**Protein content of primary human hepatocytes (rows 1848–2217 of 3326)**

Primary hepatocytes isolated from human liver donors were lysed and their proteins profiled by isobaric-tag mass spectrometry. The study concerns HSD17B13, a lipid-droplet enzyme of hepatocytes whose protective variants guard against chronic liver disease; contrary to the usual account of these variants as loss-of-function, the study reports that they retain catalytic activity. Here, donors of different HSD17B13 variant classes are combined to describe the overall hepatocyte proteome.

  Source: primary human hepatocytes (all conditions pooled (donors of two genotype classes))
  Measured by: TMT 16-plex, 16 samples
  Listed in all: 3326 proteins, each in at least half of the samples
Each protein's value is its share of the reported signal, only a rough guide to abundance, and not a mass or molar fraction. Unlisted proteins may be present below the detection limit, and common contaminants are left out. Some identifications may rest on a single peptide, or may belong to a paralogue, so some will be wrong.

1848. S100A12: 27 ppm
1849. GALNS: 27 ppm
1850. ACAD8: 27 ppm
1851. FAM3C: 27 ppm
1852. LPP: 27 ppm
1853. MSRB2: 27 ppm
1854. LMO7: 27 ppm
1855. SRI: 27 ppm
1856. ZC3HAV1: 27 ppm
1857. OXA1L: 26 ppm
1858. DPP7: 26 ppm
1859. NAGK: 26 ppm
1860. ACYP2: 26 ppm
1861. MIEN1: 26 ppm
1862. FDFT1: 26 ppm
1863. RHOB: 26 ppm
1864. MOCOS: 26 ppm
1865. COL1A2: 26 ppm
1866. TM7SF2: 26 ppm
1867. SDR39U1: 26 ppm
1868. SNX1: 26 ppm
1869. DLG1: 26 ppm
1870. YIPF4: 26 ppm
1871. TOMM7: 26 ppm
1872. MRPL43: 26 ppm
1873. STUB1: 26 ppm
1874. RUVBL1: 26 ppm
1875. PAFAH1B2: 26 ppm
1876. DHRSX: 26 ppm
1877. TIMM50: 26 ppm
1878. ARFGEF2: 26 ppm
1879. CRK: 25 ppm
1880. TMEM176B: 25 ppm
1881. NME3: 25 ppm
1882. SCO2: 25 ppm
1883. STIM1: 25 ppm
1884. RBBP9: 25 ppm
1885. ESPN: 25 ppm
1886. IFITM3: 25 ppm
1887. ISG15: 25 ppm
1888. ISCU: 25 ppm
1889. GRB2: 25 ppm
1890. IAH1: 25 ppm
1891. CTSC: 25 ppm
1892. SEC23B: 25 ppm
1893. NUDT16: 25 ppm
1894. DSG2: 25 ppm
1895. HNRNPH1: 25 ppm
1896. CUL1: 25 ppm
1897. COQ6: 24 ppm
1898. UFC1: 24 ppm
1899. METAP2: 24 ppm
1900. DPAGT1: 24 ppm
1901. HLA-B: 24 ppm
1902. PDXK: 24 ppm
1903. MRPS17: 24 ppm
1904. VPS4B: 24 ppm
1905. DYNC1LI1: 24 ppm
1906. RTKN: 24 ppm
1907. HNRNPUL1: 24 ppm
1908. MST1: 24 ppm
1909. CIAO1: 24 ppm
1910. UGT2B11: 24 ppm
1911. S100A13: 24 ppm
1912. PLS1: 24 ppm
1913. ACBD3: 24 ppm
1914. CYP7B1: 23 ppm
1915. NBAS: 23 ppm, found in 15 of 16
1916. RTCA: 23 ppm
1917. NHERF2: 23 ppm
1918. CLPB: 23 ppm
1919. HPR: 23 ppm
1920. SRRM2: 23 ppm
1921. GLG1: 23 ppm
1922. FUNDC2: 23 ppm
1923. NAPG: 23 ppm
1924. SLC22A1: 23 ppm
1925. COPS7A: 23 ppm
1926. RBX1: 23 ppm
1927. RAB21: 23 ppm
1928. RBM8A: 23 ppm
1929. AGPS: 23 ppm
1930. SCRN2: 23 ppm
1931. DDC: 23 ppm
1932. CHTOP: 23 ppm
1933. MIF: 23 ppm
1934. PEX11G: 23 ppm
1935. EHD1: 23 ppm
1936. PNKD: 23 ppm
1937. SRSF6: 23 ppm
1938. SNAP23: 23 ppm
1939. RAP2A: 23 ppm
1940. VTI1B: 22 ppm
1941. HLA-A: 22 ppm
1942. GYG2: 22 ppm
1943. CRELD2: 22 ppm
1944. CYFIP1: 22 ppm
1945. TBC1D24: 22 ppm
1946. HSD17B7: 22 ppm
1947. GRN: 22 ppm
1948. COMTD1: 22 ppm
1949. LSM2: 22 ppm
1950. FAM177A1: 22 ppm
1951. TK2: 22 ppm
1952. NAT10: 22 ppm
1953. ABCF1: 22 ppm
1954. MACROD1: 22 ppm
1955. RAB5B: 22 ppm
1956. C19orf12: 22 ppm
1957. SERPINF1: 22 ppm
1958. AP3B1: 22 ppm
1959. DGLUCY: 22 ppm
1960. SEPTIN11: 22 ppm
1961. KYAT3: 22 ppm
1962. RSU1: 22 ppm
1963. PPP2R5D: 22 ppm
1964. SCYL1: 22 ppm
1965. UBE2I: 22 ppm
1966. USH2A: 22 ppm
1967. SLC25A46: 21 ppm
1968. KPNA4: 21 ppm
1969. IGF2: 21 ppm
1970. SAA4: 21 ppm
1971. BST2: 21 ppm
1972. MRPS6: 21 ppm
1973. RHOT2: 21 ppm
1974. GDI1: 21 ppm
1975. NOLC1: 21 ppm
1976. TM9SF4: 21 ppm
1977. IDH3B: 21 ppm
1978. ATP2B4: 21 ppm
1979. TMEM30B: 21 ppm
1980. PPP5C: 21 ppm
1981. TRIM72: 21 ppm
1982. PEMT: 21 ppm
1983. TMEM43: 21 ppm
1984. SREBF1: 21 ppm
1985. ANP32B: 21 ppm
1986. ATL2: 21 ppm
1987. HDHD2: 21 ppm
1988. DERL1: 21 ppm
1989. TRIQK: 21 ppm
1990. GRIPAP1: 21 ppm
1991. KATNA1: 21 ppm
1992. GAMT: 21 ppm
1993. OSTC: 21 ppm
1994. GNG5: 21 ppm
1995. CPD: 20 ppm
1996. METAP1: 20 ppm
1997. NES: 20 ppm
1998. CPQ: 20 ppm
1999. NMT1: 20 ppm
2000. ARR3: 20 ppm
2001. RNF185: 20 ppm
2002. MPDZ: 20 ppm
2003. ARAF: 20 ppm
2004. OXSM: 20 ppm
2005. CCAR2: 20 ppm
2006. VKORC1L1: 20 ppm
2007. PDCD6: 20 ppm
2008. G3BP1: 20 ppm
2009. HNRNPAB: 20 ppm
2010. PAIP1: 20 ppm
2011. CERS2: 20 ppm
2012. UBE2L6: 20 ppm
2013. PPP2CA: 20 ppm
2014. SDF4: 20 ppm
2015. DDX42: 20 ppm
2016. LYRM4: 20 ppm
2017. P0DOX8 (Immunoglobulin lambda-1 light chain): 20 ppm
2018. PAM16: 20 ppm
2019. EIF4G2: 20 ppm
2020. UFD1: 20 ppm
2021. ATP6V0D1: 20 ppm
2022. CZIB: 20 ppm
2023. LSR: 20 ppm
2024. PTPN11: 20 ppm
2025. DKC1: 19 ppm
2026. DDX21: 19 ppm
2027. FN3KRP: 19 ppm
2028. ABCB10: 19 ppm
2029. RCC1: 19 ppm
2030. MRPL46: 19 ppm
2031. TPR: 19 ppm
2032. NUDT3: 19 ppm
2033. ATP6V1G1: 19 ppm
2034. HYCC2: 19 ppm
2035. SLC66A2: 19 ppm
2036. CBX3: 19 ppm
2037. MYO1E: 19 ppm
2038. SNX9: 19 ppm
2039. MRPL11: 19 ppm
2040. TPT1: 19 ppm
2041. RAB1B: 19 ppm
2042. SYAP1: 19 ppm
2043. RDH13: 19 ppm
2044. COL3A1: 19 ppm
2045. ZBED1: 19 ppm
2046. AKAP1: 19 ppm
2047. SLC35A4: 19 ppm
2048. DNAJC25: 19 ppm
2049. CYP20A1: 19 ppm
2050. UBE2R2: 19 ppm
2051. DCAF8: 19 ppm
2052. PTRH2: 19 ppm
2053. HNRNPDL: 19 ppm
2054. SSR3: 19 ppm
2055. MRPL2: 18 ppm
2056. CCDC51: 18 ppm
2057. IRGQ: 18 ppm
2058. PDF: 18 ppm
2059. TMEM167A: 18 ppm
2060. ITSN1: 18 ppm
2061. PDAP1: 18 ppm
2062. SLC22A7: 18 ppm
2063. MRPS26: 18 ppm
2064. ASPG: 18 ppm
2065. TPD52L2: 18 ppm
2066. MAL2: 18 ppm
2067. MGAT1: 18 ppm
2068. HSPA4L: 18 ppm
2069. ATP5MK: 18 ppm
2070. MOCS2: 18 ppm
2071. TMED4: 18 ppm
2072. PPM1B: 18 ppm
2073. UBFD1: 18 ppm
2074. OR10S1: 18 ppm
2075. GLRX5: 18 ppm
2076. TWF1: 18 ppm
2077. MFN2: 18 ppm
2078. SPG7: 18 ppm
2079. ADH7: 18 ppm
2080. EHD4: 18 ppm
2081. AMHR2: 18 ppm
2082. FXN: 18 ppm
2083. RPL39: 18 ppm
2084. GJB1: 18 ppm
2085. EXOC1: 18 ppm
2086. LAMTOR1: 17 ppm
2087. PCYT1B: 17 ppm
2088. CCDC124: 17 ppm
2089. PFDN4: 17 ppm
2090. SAE1: 17 ppm
2091. PTCD3: 17 ppm
2092. APC2: 17 ppm
2093. EML2: 17 ppm
2094. MYB: 17 ppm
2095. PARP9: 17 ppm
2096. CRKL: 17 ppm
2097. NUP210: 17 ppm
2098. MRPS24: 17 ppm
2099. ERGIC3: 17 ppm
2100. BTF3L4: 17 ppm
2101. NFU1: 17 ppm
2102. GSTM3: 17 ppm
2103. NUBP1: 17 ppm
2104. SLC25A42: 17 ppm
2105. DTX3L: 17 ppm
2106. RETREG3: 17 ppm
2107. SMU1: 17 ppm
2108. COPS8: 17 ppm
2109. UCHL3: 17 ppm
2110. MAPK1: 17 ppm
2111. CARS2: 17 ppm
2112. BIN1: 17 ppm
2113. CTPS1: 17 ppm
2114. TWF2: 17 ppm
2115. IPO7: 17 ppm
2116. POSTN: 17 ppm
2117. RAB5A: 17 ppm
2118. UPF1: 17 ppm
2119. ERG28: 16 ppm
2120. ARMC1: 16 ppm
2121. ABHD6: 16 ppm
2122. CUTA: 16 ppm
2123. ALG8: 16 ppm
2124. PIN4: 16 ppm
2125. TRMT10C: 16 ppm
2126. LETMD1: 16 ppm
2127. PARVA: 16 ppm
2128. ZC3H15: 16 ppm
2129. HSPA1L: 16 ppm
2130. BAG6: 16 ppm
2131. UROD: 16 ppm
2132. EEF1E1: 16 ppm
2133. CFHR2: 16 ppm
2134. MRPS22: 16 ppm
2135. DYNC1I2: 16 ppm
2136. ST18: 16 ppm
2137. FAM210A: 16 ppm
2138. NDUFB9: 16 ppm
2139. HABP2: 16 ppm
2140. RP2: 16 ppm
2141. PRPF40A: 16 ppm
2142. VAV2: 16 ppm
2143. HNRNPH3: 16 ppm
2144. IGHG2: 16 ppm
2145. PNN: 16 ppm
2146. H2BC11: 16 ppm
2147. LARS2: 16 ppm
2148. SYNPO: 16 ppm
2149. PSMB9: 16 ppm
2150. EIF1B: 16 ppm
2151. NDUFB6: 16 ppm
2152. KIAA1217: 16 ppm
2153. SH3GL1: 16 ppm
2154. AP2S1: 16 ppm
2155. KDSR: 16 ppm
2156. SEC11C: 16 ppm
2157. SCRIB: 15 ppm
2158. ZNF207: 15 ppm
2159. RNASE3: 15 ppm
2160. PDCD4: 15 ppm
2161. ACAD10: 15 ppm
2162. AP3D1: 15 ppm
2163. HGF: 15 ppm
2164. DNAJC8: 15 ppm
2165. PUF60: 15 ppm
2166. OS9: 15 ppm
2167. RABAC1: 15 ppm
2168. HDDC3: 15 ppm
2169. RAB35: 15 ppm
2170. COA3: 15 ppm
2171. CTSH: 15 ppm
2172. EXOC3L4: 15 ppm
2173. CFHR3: 15 ppm
2174. AGPAT1: 15 ppm
2175. WASHC2A: 15 ppm
2176. LANCL2: 15 ppm
2177. ZYX: 15 ppm
2178. NAA15: 15 ppm
2179. GNPAT: 15 ppm
2180. PSMB10: 15 ppm
2181. OXSR1: 15 ppm
2182. TEX12: 15 ppm
2183. GOSR2: 15 ppm
2184. SLC47A2: 15 ppm
2185. SLC25A16: 15 ppm
2186. LDAH: 15 ppm
2187. HGS: 15 ppm
2188. HGH1: 15 ppm
2189. SQSTM1: 15 ppm
2190. NHP2: 15 ppm
2191. NDUFA11: 15 ppm
2192. CROT: 15 ppm
2193. CMC4: 15 ppm
2194. COPS3: 14 ppm
2195. PFDN5: 14 ppm
2196. JAGN1: 14 ppm
2197. OXNAD1: 14 ppm
2198. KIF13B: 14 ppm
2199. HCFC1: 14 ppm
2200. CPSF6: 14 ppm
2201. TTN: 14 ppm
2202. TUBA1A: 14 ppm
2203. CD63: 14 ppm
2204. TIA1: 14 ppm
2205. TIMM23: 14 ppm
2206. DAP3: 14 ppm
2207. MTAP: 14 ppm
2208. GPAM: 14 ppm
2209. GTPBP4: 14 ppm
2210. CTSS: 14 ppm
2211. CD163: 14 ppm
2212. SLC39A11: 14 ppm
2213. GOLGA5: 14 ppm
2214. RAB29: 14 ppm
2215. SLC43A1: 14 ppm
2216. KLC4: 14 ppm
2217. CIAPIN1: 14 ppm